DNA gyrase inhibitor YacG (yacG) in Zymomonas mobilis

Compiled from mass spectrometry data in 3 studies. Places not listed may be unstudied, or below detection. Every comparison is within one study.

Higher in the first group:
  aerobic vs anaerobic growth, rich medium, stationary phase [Zymomonas mobilis ZM4 cells grown in rich medium with glucose]: quantified only in RMG aerobic stationary (n=3)
  6 h vs first sample during ammonium-limited shift to N2 fixation [anaerobic minimal-medium cultures of Zymomonas mobilis ZM4 grown on glucose]: 1.6× (n=3)
  0.15 M isobutanol vs untreated minimal medium [Zymomonas mobilis ZM4 cultures grown anaerobically]: 1.6× (n=4)